Ddx6 (Probable ATP-dependent RNA helicase DDX6), Rattus norvegicus

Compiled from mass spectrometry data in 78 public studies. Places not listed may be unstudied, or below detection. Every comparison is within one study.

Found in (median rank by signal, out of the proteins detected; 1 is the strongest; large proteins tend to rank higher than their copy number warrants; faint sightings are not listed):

- heart primordium [rank 410 of 7200 (1 study)]
- primitive heart tube [rank 440 of 7100 (1 study)]
- thymus [rank 350 of 3800 (1 study)]
- INS-1E cells [rank 520 of 6300 (2 studies, 300 to 750)]
- oligodendrocyte precursor cells [rank 560 of 3400 (1 study)]
- cerebellum molecular layer [rank 730 of 5100 (1 study)]
- RCS cells [rank 640 of 3400 (1 study)]
- PC12 cells [rank 680 of 3700 (2 studies, 280 to 1100)]
- cortical neurons [rank 680 of 3300 (2 studies, 670 to 680)]
- astrocytes [rank 770 of 3700 (1 study)]
- cerebellar white matter [rank 950 of 4900 (1 study)]
- INS-1 cells [rank 960 of 5000 (1 study)]
- cultured neuronal cells [rank 1100 of 6300 (1 study)]
- prostate [rank 920 of 3900 (1 study)]
- testis [rank 1000 of 4400 (2 studies, 760 to 1200)]
- NR8383 cells [rank 1200 of 6000 (1 study)]
- lung [rank 1400 of 7600 (2 studies, 1200 to 1600)]
- spinal cord [rank 1300 of 6700 (2 studies, 1000 to 1500)]
- ovary [rank 800 of 2400 (1 study)]
- medial amygdala [rank 1200 of 4500 (1 study)]
- kidney [rank 1400 of 6200 (4 studies, 1100 to 2000)]
- brain [rank 1100 of 3300 (5 studies, 730 to 2100)]
- neurointermediate lobe of pituitary [rank 1600 of 7400 (2 studies)]
- medial prefrontal cortex [rank 1300 of 4500 (1 study)]
- cardiac fibroblasts [rank 1000 of 2800 (1 study)]
- left atrium [rank 1400 of 5600 (1 study)]
- R28 cells [rank 1300 of 4200 (1 study)]
- biotube graft [rank 810 of 1600 (1 study)]
- cardiomyocyte-neuron co-culture [rank 1000 of 2500 (1 study)]
- right atrium [rank 1600 of 5700 (1 study)]
- submandibular gland [rank 1400 of 4700 (1 study)]
- right ventricle [rank 1600 of 5300 (1 study)]
- left ventricle [rank 1600 of 5400 (1 study)]
- cardiomyocytes [rank 1400 of 4000 (3 studies, 1000 to 2000)]
- heart [rank 1500 of 4300 (8 studies, middle half 1200 to 1700)]
- hippocampus [rank 1600 of 4400 (9 studies, middle half 1400 to 1600)]
- bone marrow mesenchymal stromal cells [rank 2100 of 7300 (1 study)]
- glomerulus [rank 1900 of 6200 (1 study)]
- liver [rank 1500 of 3600 (8 studies, middle half 1400 to 1700)]
- neocortex [rank 1400 of 3300 (1 study)]
- heart left ventricle [rank 1500 of 3300 (4 studies, 1200 to 1600)]
- atrial cardiomyocytes [rank 1700 of 4400 (1 study)]
- trigeminal ganglion [rank 1900 of 4800 (1 study)]
- kidney tubules [rank 2100 of 5900 (1 study)]
- skeletal muscle [rank 1600 of 3400 (1 study)]
- colon [rank 1200 of 1800 (1 study)]
- spermatids [rank 1900 of 4200 (1 study)]
- Sertoli cells [rank 2000 of 4400 (1 study)]
- spermatocytes [rank 2000 of 4300 (1 study)]
- primary hepatocytes [rank 1500 of 2200 (1 study)]
- frontal cortex [rank 2400 of 5800 (2 studies, 2200 to 2600)]
- cerebral cortex [rank 2300 of 3900 (1 study)]
- nucleus accumbens [rank 3100 of 5900 (2 studies, 2000 to 4200)]

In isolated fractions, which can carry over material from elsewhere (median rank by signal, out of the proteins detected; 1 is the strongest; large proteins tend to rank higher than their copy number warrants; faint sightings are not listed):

- INS-1E cells, membranes [rank 550 of 9300 (1 study)]
- INS-1E cells, cytoplasm [rank 640 of 6800 (1 study)]
- INS-1E cells, nucleus [rank 840 of 9300 (1 study)]
- brain, synaptic vesicles [rank 550 of 3200 (1 study)]
- L6 myoblasts, membranes [rank 1100 of 6200 (1 study)]

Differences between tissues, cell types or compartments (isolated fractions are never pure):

- synaptic vesicle fraction vs synaptosome fraction — Rattus norvegicus brain — 2.4x lower (n=3)
- brain vs liver — Rattus norvegicus — 1.7x higher (n=3)
- testis vs kidney — Rattus norvegicus — 1.9x higher (n=4)
- testis vs liver — Rattus norvegicus — 2.3x higher (n=3)